# Prx, Periaxin, Mus musculus

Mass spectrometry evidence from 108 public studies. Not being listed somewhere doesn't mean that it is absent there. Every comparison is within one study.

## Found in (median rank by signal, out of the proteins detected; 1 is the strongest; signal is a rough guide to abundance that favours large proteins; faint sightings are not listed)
sciatic nerve: no. 5 of 6400 (5 studies, 4 to 17)
dorsal root ganglion: no. 25 of 7900 (3 studies, 1 to 37)
rectus femoris muscle: no. 72 of 2700 (1 study)
flexor digitorum brevis muscle: no. 63 of 1700 (1 study)
lung: no. 160 of 5000 (19 studies, middle half 80 to 230)
lung endothelial cells: no. 91 of 900 (1 study)
skeletal muscle endothelial cells: no. 91 of 810 (1 study)
plantaris muscle: no. 66 of 300 (1 study)
spinal cord: no. 240 of 3300 (6 studies, 44 to 1900)
mammary xenograft tumor (Homo sapiens with Mus musculus): no. 410 of 8100 (1 study)
cochlea: no. 180 of 1300 (1 study)
lung neutrophils: no. 340 of 3800 (1 study)
soleus muscle: no. 370 of 4200 (7 studies, 130 to 1100)
muscle: no. 380 of 3500 (2 studies, 230 to 540)
extensor digitorum longus muscle: no. 380 of 3400 (2 studies, 250 to 520)
tendon: no. 360 of 3000 (2 studies, 26 to 700)
subcutaneous white adipose tissue: no. 570 of 6100 (3 studies, 520 to 950)
circle of Willis: no. 530 of 4000 (1 study)
subcutaneous adipose tissue: no. 700 of 6200 (2 studies, 590 to 800)
lung tumor: no. 740 of 5000 (2 studies, 160 to 1300)
paw skin: no. 1100 of 6900 (2 studies, 860 to 1300)
gastrocnemius muscle: no. 780 of 3100 (6 studies, 370 to 1100)
right atrium: no. 1000 of 5500 (1 study)
skeletal muscle: no. 910 of 3300 (15 studies, middle half 410 to 1200)
adipose tissue: no. 1300 of 6500 (1 study)
ear dermis: no. 750 of 2000 (1 study)
skin: no. 880 of 2600 (3 studies, 870 to 2500)
diaphragm: no. 1400 of 6100 (1 study)
quadriceps muscle: no. 1200 of 4000 (3 studies, 920 to 2100)
right ventricle: no. 1500 of 5100 (1 study)
muscle-tendon junction: no. 1300 of 3400 (1 study)
back skin dermis: no. 1000 of 1900 (1 study)
brown adipose tissue: no. 1600 of 4700 (7 studies, 1000 to 2400)
tibialis anterior muscle: no. 1500 of 3000 (1 study)
left atrium: no. 2200 of 5500 (1 study)
MutuDC cells: no. 2200 of 5200 (1 study)
frontal cortex: no. 2100 of 4200 (1 study)
forepaw: no. 2100 of 3500 (1 study)
visceral adipose tissue: no. 3000 of 6300 (2 studies, 1700 to 4300)
microglia: no. 3600 of 7800 (2 studies, 1500 to 5800)
epididymal white adipose tissue: no. 3800 of 6100 (2 studies, 2900 to 4700)
pancreatic islets: no. 5000 of 8500 (2 studies, 4600 to 5400)
kidney glomerulus: no. 5600 of 8800 (1 study)
brain: no. 6000 of 9400 (1 study)
glomeruli: no. 6700 of 9700 (1 study)

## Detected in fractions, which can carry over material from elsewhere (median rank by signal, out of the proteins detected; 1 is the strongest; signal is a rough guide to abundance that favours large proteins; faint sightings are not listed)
sciatic nerve, myelin: no. 3 of 1000 (1 study)
spinal cord, insoluble fraction: no. 66 of 3800 (1 study)
lung, soluble fraction: no. 61 of 1900 (1 study)
lung, insoluble fraction: no. 64 of 2000 (1 study)
tail tendon, soluble fraction: no. 110 of 2600 (1 study)
tail tendon, high salt/SDS extract: no. 91 of 1100 (1 study)
lung, nuclear extract: no. 300 of 7400 (1 study)
skeletal muscle, myofibrillar fraction: no. 310 of 1100 (1 study)
gastrocnemius muscle, soluble fraction: no. 630 of 4300 (1 study)
brown adipose tissue, mitochondria: no. 910 of 4300 (1 study)
brain and spinal cord, myelin: no. 1000 of 4400 (1 study)
bone marrow, membranes: no. 2300 of 8500 (1 study)

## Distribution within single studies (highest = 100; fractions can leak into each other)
lung 100
lung 100, subcutaneous white adipose tissue 50, skeletal muscle 13
sciatic nerve 100, dorsal root ganglion 27, dorsal spinal cord 3, paw skin 2

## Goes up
high-fat diet-induced obesity vs chow-fed control — inguinal white adipose tissue of adult male C57BL/6J mice — 1.7-fold (n=5)
HCC recurrence vs no recurrence — distant normal liver tissue of mice with hepatocellular carcinoma — 2.8-fold (n=7)
14-week-old vs 4-week-old females — sciatic nerve of C57BL/6J mice — 1.8-fold (n=3)
old vs young — back skin of mice — 1.8-fold (n=4)
cligosiban vs vehicle gel, both with imiquimod — back skin of adult mice — 1.5-fold (n=6)

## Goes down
neonatal vs normal-hearing adult — cochleae of male BALB/c mice vs cochleae of adult male BALB/c mice — 6.2-fold (n=3)
bleomycin-induced fibrosis at day 28 vs healthy day 0 — lung tissue of mice — 2.1-fold (n=4)
bleomycin vs saline, in Vcan heterozygous mice — lung tissue of mice — 3.6-fold (n=3)
bleomycin (21 days) vs PBS, in wild type — lung of adult C57BL/6J mice — 1.4-fold (n=3)
spared nerve injury vs sham surgery, 14 days after — sciatic nerve of 4-week-old male mice — 1.5-fold (n=6)
spinal cord injury (28 days) vs sham — spinal cord of mice — 5.6-fold (n=3)

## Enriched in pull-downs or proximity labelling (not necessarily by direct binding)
AMPK-alpha pull-down vs normal IgG pull-down, after sham injury — immunoprecipitates from lysed sciatic dorsal root ganglia of adult mice — 2.1-fold (n=2)

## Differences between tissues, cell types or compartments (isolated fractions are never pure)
dorsal spinal cord vs dorsal root ganglia — Mus musculus — 9-fold lower (n=6)
lung vs kidney — Mus musculus — quantified only in lung (n=3)
lung vs liver, ZT10 — Mus musculus nuclear extract — quantified only in Lung ZT10 (n=3)